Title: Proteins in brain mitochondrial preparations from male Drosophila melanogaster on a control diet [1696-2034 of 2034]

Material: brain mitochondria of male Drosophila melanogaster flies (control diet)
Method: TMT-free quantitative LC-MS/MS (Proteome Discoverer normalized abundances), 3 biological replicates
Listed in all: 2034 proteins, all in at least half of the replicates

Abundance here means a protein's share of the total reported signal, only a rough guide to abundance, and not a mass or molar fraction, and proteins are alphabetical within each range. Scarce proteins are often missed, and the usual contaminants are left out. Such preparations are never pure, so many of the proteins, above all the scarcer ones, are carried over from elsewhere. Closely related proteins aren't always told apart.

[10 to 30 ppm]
glutaryl-CoA dehydrogenase (ETF) (152078_at)
Non-specific protein-tyrosine kinase (Abl)
Angiotensin-converting enzyme-related protein (Acer)
Receptor protein-tyrosine kinase (Alk)
alpha-1,2-Mannosidase (alpha-Man-Ia)
FI21342p1 (anon-WO0118547.80)
ADP-ribosylation factor 6 (Arf6)
ADP-ribosylation factor GTPase activating protein 1, isoform A (ArfGAP1)
ADP-ribosylation factor-like protein 6-interacting protein 1 (Arl6IP1)
ADP-ribosylation factor-like protein 8 (Arl8)
Atlastin (atl)
Axotactin (axo)
Brahma-associated protein of 60 kDa (Bap60)
Black match, isoform F (bma)
LEM domain-containing protein Bocksbeutel (bocks)
Bomanin bicipital 2, isoform A (BomBc2)
Protein bride of sevenless (boss)
Puff-specific protein Bx42 (Bx42)
Calcineurin subunit B type 1 (CanB)
Carnation, isoform C (car)
isoform H (CASK)
Cystathionine beta-synthase (Cbs)
Coiled-coil domain-containing protein 58 (Ccdc58)
Superoxide dismutase (Ccs)
Cardinal (cd)
Neutral ceramidase (CDase)
Ceramide transfer protein (cert)
Methylthioribose-1-phosphate isomerase (CG11334)
Uncharacterized protein, isoform A (CG12822-PA)
E3 ubiquitin-protein transferase MAEA (CG13638)
Uncharacterized protein, isoform G (CG14318)
ATPase ASNA1 homolog (CG1598)
Myosin-7a binding protein, isoform Q (CG2088)
NFU1 iron-sulfur cluster scaffold homolog, mitochondrial (CG32500)
Non-lysosomal glucosylceramidase (CG33090)
Interleukin enhancer-binding factor 2 homolog (CG5641)
Phospholipid-transporting ATPase (CG6263)
Uncharacterized protein, isoform M (CG8154)
glutamyl aminopeptidase (CG8775)
Protein charybde (chrb)
Probable cytosolic iron-sulfur protein assembly protein Ciao1 (Ciao1)
Transcription factor Clamp (Clamp)
Carmine, isoform A (cm)
Coronin (coro)
Cuticular protein 64Aa (Cpr64Aa)
Exportin-2 (Cse1)
GH05102p (CT10168)
C-terminal binding protein, isoform F (CtBP)
Cathepsin B1, isoform A (CtsB1)
Cullin 4, isoform A (Cul4)
Probable cytochrome P450 6d5 (Cyp6d5)
Dishevelled associated activator of morphogenesis, isoform D (DAAM)
CG9893 protein (DCTN3-p24)
Dynactin 5, p25 subunit (DCTN5-p25)
Double hit, isoform B (Dhit)
ATP-dependent RNA helicase DHX15 homolog (Dhx15)
Disco-interacting protein 2 (DIP2)
Dynein light chain Tctex-type (Dlc90F)
ANK_REP_REGION domain-containing protein (Dmel\CG10011)
Aldose 1-epimerase (Dmel\CG10467)
Uncharacterized protein, isoform A (Dmel\CG10555)
Venom dipeptidyl peptidase 4 (Dmel\CG11319)
GEO05133p1 (Dmel\CG11523)
LD32381p (Dmel\CG11975)
RE01652p (Dmel\CG12171)
IP09231p (Dmel\CG12560)
LD43819p (Dmel\CG1416)
ATP-binding cassette sub-family F member 1 (Dmel\CG1703)
Uncharacterized protein, isoform C (Dmel\CG17364)
Uncharacterized protein, isoform D (Dmel\CG18135)
Mitochondrial potassium channel ATP-binding subunit (Dmel\CG1824)
m7GpppX diphosphatase (Dmel\CG2091)
MIP05539p (Dmel\CG31195)
GH08043p (Dmel\CG3223)
GH17980p (Dmel\CG3397)
Complex III assembly factor LYRM7 (Dmel\CG34150)
Regulatory protein zeste (Dmel\CG3548)
Cytochrome b5 (Dmel\CG3566)
KH domain-containing protein (Dmel\CG4021)
Uncharacterized protein, isoform B (Dmel\CG42788)
FI03324p (Dmel\CG4752)
LD34147p (Dmel\CG5080)
LD42035p (Dmel\CG5126)
RE43931p (Dmel\CG6055)
Butyryl-CoA dehydrogenase (Dmel\CG6638)
Coactosin-like protein (Dmel\CG6891)
SD17025p (Dmel\CG7632)
Methanethiol oxidase (Dmel\CG7966)
Cytidine deaminase (Dmel\CG8360)
CG9135 protein (Dmel\CG9135)
ATP-binding cassette sub-family F member 3 (Dmel\CG9330)
Protein MEMO1 (dMEMO)
Uncharacterized protein, isoform E (Dm_2L:23546)
Dephospho-CoA kinase (Dpck)
Defective proboscis extension response 8, isoform A (dpr8)
Enhancer of yellow 2 transcription factor (e(y)2)
F-box-like/WD repeat-containing protein ebi (ebi)
Eukaryotic translation initiation factor 2A (eIF2A)
Eukaryotic translation initiation factor 3 subunit F-1 (eIF3f1)
Eukaryotic translation initiation factor 5B (eIF5B)
Eukaryotic translation initiation factor 6 (eIF6)
Ethanol sensitive with low memory, isoform A (elm)
Adrenodoxin-like protein 1, mitochondrial (Fdx1)
FGFR1 oncogene partner 2 homolog (Fgop2)
Flotillin-1 (Flo1)
Flavin-containing monooxygenase (Fmo-2)
Found in neurons, isoform D (fne)
Forkhead box K, isoform N (FoxK)
G protein alpha i subunit (Galphai)
Tubulin gamma-1 chain (gammaTub23C)
Glutamate--cysteine ligase (Gclc)
Serine/threonine-protein kinase Genghis Khan (gek)
Uncharacterized protein, isoform A (gh06087)
Protein gone early (goe)
Golgin-245 (Golgin245)
Nuclear pore membrane glycoprotein 210 (Gp210)
Protein groucho (gro)
Glutaredoxin-related protein 5, mitochondrial (Grx5)
Probable pseudouridine-5'-phosphatase (Gs1l)
GIGYF family protein Gyf (Gyf)
3-hydroxyisobutyrate dehydrogenase, mitochondrial (Hibadh)
Hyperkinetic, isoform M (Hk)
Heme oxygenase (Ho)
Hermes, isoform A (hrm)
NudC domain-containing protein 1 (HSP20)
Heat shock protein 68 (Hsp68)
Huntingtin, isoform A (htt)
Inhibitor-2, isoform B (I-2)
IGF-II mRNA-binding protein, isoform D (Imp)
FI21420p1 (Iqsec)
Inwardly rectifying potassium channel 3, isoform C (Irk3)
E3 ubiquitin-protein ligase Iruka (Iru)
BcDNA.GH05536 (Jhbp14)
Lysine-specific demethylase 5 (Kdm5)
Kismet, isoform C (kis)
Leucyl-tRNA synthetase (LeuRS-m)
Licorne (lic)
Lysine ketoglutarate reductase (LKRSDH)
Longitudinals lacking protein, isoforms F/I/K/T (lola)
Protein Loquacious (loqs)
FI19443p1 (lqf)
Multiple ankyrin repeats single KH domain, isoform C (mask)
Myoblast city, isoform B (mbc)
Nuclear pore complex protein Nup88 (mbo)
GM14617p (Mccc1)
Probable methylcrotonoyl-CoA carboxylase beta chain, mitochondrial (Mccc2)
Elongation factor Tu, mitochondrial (mEFTu2)
isoform A (MEP-1)
F-actin monooxygenase (Mical)
Multiple inositol polyphosphate phosphatase 1 (Mipp1)
Dual-specificity kinase (mnb)
Menin (Mnn1)
Moody, isoform C (moody)
Mannose-6-phosphate isomerase (Mpi)
Multidrug-Resistance like protein 1, isoform I (MRP)
Mitochondrial ribosomal protein L3 (mRpL3)
39S ribosomal protein L30, mitochondrial (mRpL30)
Large ribosomal subunit protein bL33m (mRpL33)
Large ribosomal subunit protein uL4m (mRpL4)
Small ribosomal subunit protein uS10m (mRpS10)
Mitochondrial ribosomal protein S11 (mRpS11)
Mitochondrial ribosomal protein S21, isoform A (mRpS21)
GH07821p (mRpS22)
LD06441p (mRpS35)
Small ribosomal subunit protein bS6m (mRpS6)
Muscle-specific protein 300 kDa (Msp300)
Metastasis associated 1-like, isoform D (MTA1-like)
S-methyl-5'-thioadenosine phosphorylase (Mtap)
Eukaryotic translation initiation factor 4E-binding protein Mextli (mxt)
Zinc finger CCCH domain-containing protein 14 (Nab2)
Nicotinic acetylcholine receptor alpha7, isoform E (nAChRalpha7)
Glutamine-dependent NAD(+) synthetase (Nadsyn)
Sodium/potassium/calcium exchanger Nckx30C (Nckx30C)
Negative elongation factor A, isoform B (Nelf-A)
FI07649p (Nepl15)
Neprilysin-like 5 (Nepl5)
Neurofibromin 1, isoform B (Nf1)
GEO08318p1 (nkt)
Neural lazarillo, isoform B (NLaz)
isoform H (Not1)
CCR4-NOT transcription complex subunit 3, isoform A (Not3)
Nuclear protein localization protein 4 homolog (Npl4)
isoform F (NTPase)
Nucleobindin 1 (NUCB1)
Probable nucleoporin Nup54 (Nup54)
Nuclear pore complex protein Nup98-Nup96 (Nup98-96)
GDP-fucose protein O-fucosyltransferase 1 (O-fut1)
Ornithine aminotransferase, mitochondrial (Oat)
General odorant-binding protein 99a (Obp99a)
Protein Obscurin (Obsc)
Innexin inx1 (ogre)
ubiquitinyl hydrolase 1 (Otud6)
Cytochrome b-c1 complex subunit 9 (ox)
Adherens junction protein p120 (p120ctn)
3'-phosphoadenosine-5'-phosphosulfate synthase (Papss)
Non-specific serine/threonine protein kinase (par-1)
isoform I (Patronin)
Proliferating cell nuclear antigen (PCNA)
choline-phosphate cytidylyltransferase (Pcyt1)
Phosphoenolpyruvate carboxykinase (GTP) (Pepck2)
Protein PIP82 (PIP82)
Phosphatidylserine decarboxylase proenzyme, mitochondrial (Pisd)
Protein Pixie (pix)
Protein kinase C (Pkn)
Protein pellino (Pli)
Procollagen-lysine,2-oxoglutarate 5-dioxygenase (Plod)
Coronin (pod1)
DNA-directed RNA polymerase II subunit RPB2 (Polr2B)
DNA-directed RNA polymerase II subunit RPB9 (Polr2I)
Precursor RNA processing 3, isoform A (Prp3)
Maternal protein pumilio (pum)
Nicalin (Q9VKZ7_DROME)
Quaking related 54B, isoform E (qkr54B)
QKR58E-3 (qkr58E-3)
FI07418p (Rab39)
small monomeric GTPase (Rab4)
Ras-related protein Rab-1 (RabX4)
Ras-related protein Rac2 (Rac2)
small monomeric GTPase (Rap2l)
5'-3' exoribonuclease 2 homolog (Rat1)
Reduced ocelli, isoform B (rdo)
Rab proteins geranylgeranyltransferase component A (Rep)
GH06923p (Reps)
Real-time, isoform B (retm)
Regulator of gene activity (Rga)
Opsin Rh4 (Rh4)
Rab interacting lysosomal protein like, isoform B (Rilpl)
LD23870p (RnpS1)
FI04408p (Rox8)
Ribose-5-phosphate isomerase (Rpi)
Phosphatidylinositol-3-phosphatase SAC1 (Sac1)
S-adenosylmethionine synthase (Sams)
GH15296p (Scp1)
Secretory 24CD, isoform C (Sec24CD)
DSec61alpha (Sec61alpha)
Splicing factor 3b subunit 1, isoform A (Sf3b1)
Pyridoxal 5'-phosphate synthase (sgll)
Still life, isoform M (sif)
FI20236p1 (SMAP)
U1 small nuclear ribonucleoprotein A (snf)
Aminopeptidase (SP1029)
BM-40 (SPARC)
Spermidine synthase, isoform A (SpdS)
Tyrosine-protein kinase (Src64B)
Signal recognition particle 54 kDa protein (Srp54k)
Cytoplasmic dynein 1 intermediate chain (sw)
Syntaxin 17, isoform B (Syx17)
Tyramine beta-hydroxylase (Tbh)
Tenascin major, isoform E (Ten-m)
Transcription initiation factor IIB (TfIIB)
Troponin C, isoform 3 (TpnC73F)
FI16517p1 (Trax)
Tryptophan 5-monooxygenase (Trh)
Tryptophanyl-tRNA synthetase (TrpRS-m)
Mitochondrial import inner membrane translocase subunit TIM50-C (ttm50)
Tweedlebeta (Twdlbeta)
BTB/POZ domain-containing protein Tiwaz (twz)
Probable U2 small nuclear ribonucleoprotein A' (U2A)
Unextended protein (uex)
Uncoordinated 115b, isoform F (Unc-115b)
Unc-13-4A, isoform B (unc-13-4A)
GH13542p (vap)
Vig2, isoform B (vig2)
Vacuolar protein sorting-associated protein 16 homolog (Vps16A)
Vacuolar protein sorting-associated protein 28 homolog (Vps28)
Serine/threonine protein phosphatase 2A regulatory subunit (wrd)
ATP-dependent zinc metalloprotease YME1L (YME1L)
Vitellogenin-3 (Yp3)

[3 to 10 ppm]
Anion exchange protein (Ae2)
Adipokinetic hormone (Akh)
RAC serine/threonine-protein kinase (Akt)
Nedd8-activating enzyme E1 regulatory subunit (APP-BP1)
LD24696p (Ar4)
ADP ribosylation factor 4 (Arf4)
BcDNA.LD23634 (BcDNA.LD23634)
C12.2, isoform B (c12.2)
Carbonic anhydrase 2, isoform A (CAH2)
Trehalose 6-phosphate phosphatase (CG5171-RC)
Uncharacterized protein, isoform G (CG5741)
Reticulocalbin-3 (CG9112)
Glyoxylate reductase/hydroxypyruvate reductase (CG9332)
Protein clueless (clu)
Ubiquinone biosynthesis monooxygenase COQ6, mitochondrial (Coq6)
Cuticular protein 66D (Cpr66D)
Crumbs, isoform C (crb)
IP11255p (CT22143)
Guanine nucleotide-binding protein subunit alpha homolog (cta)
Probable cytochrome P450 12a5, mitochondrial (Cyp12a5)
Dilute class unconventional myosin, isoform C (didum)
FI08533p (DmDM19DC4Z)
RNA helicase (Dmel\CG10333)
Protein FMC1 homolog (Dmel\CG34117)
G_PROTEIN_RECEP_F3_4 domain-containing protein (Dmel\CG43795)
LP10922p (Dmel\CG5618)
GH26459p (Dmel\CG5989)
WD repeat-containing protein 48 homolog (Dmel\CG9062)
Diphthine methyl ester synthase (Dph5)
Ethanolamine kinase (eas)
DUF2012 domain-containing protein (EMC7)
Unc-112-related protein (Fit1)
Serine/threonine-protein phosphatase 4 regulatory subunit 3 (flfl)
Glutathione S transferase E7 (GstE7)
Beta-N-acetylhexosaminidase (Hexo1)
Citrate hydro-lyase (Irp-1A)
J domain-containing protein (jdp)
Epoxide hydrolase (Jheh1)
Lysosomal enzyme receptor protein, isoform E (Lerp)
Matrix metalloproteinase 1, isoform C (Mmp1)
Mini spindles, isoform D (msps)
Acylglycerol kinase, mitochondrial (Mulk)
HL01444p (NimB2)
Carotenoid isomerooxygenase (ninaB)
GH08677p (nmd)
Nucleolar protein 58 (nop5)
Nuclear pore complex protein Nup154 (Nup154)
Protein associated with topo II related-1, isoform A (Patr-1)
FI22513p1 (Pdpr)
Probable 6-phosphogluconolactonase (Pgls)
Polychaetoid, isoform O (pyd)
small monomeric GTPase (Rala)
LD02979p (RanBP3)
Rugose, isoform Q (rg)
Chaperone Ric-8 (ric8a)
Zinc finger FYVE domain-containing protein (Sara)
FI14001p1 (SNF4Agamma)
Sulfide:quinone oxidoreductase, mitochondrial (Sqor)
Signal recognition particle 19 kDa protein (Srp19)
Pleiotropic regulator 1 (Tango4)
FI04439p (TBC1D16)
Ubiquitin-like modifier-activating enzyme 5 (Uba5)
Ubiquitin conjugation factor E4 B (Ube4B)

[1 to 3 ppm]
Actin, larval muscle (Act79B)
Tubulin alpha-2 chain (alphaTub85E)
Phospholipid-transporting ATPase (ATP8A)
GH07444p (Dmel\CG1309)
Fondue, isoform B (fon)
Sodium/potassium-transporting ATPase subunit alpha (JYalpha)
LD45860p (REG)
Smallminded, isoform A (smid)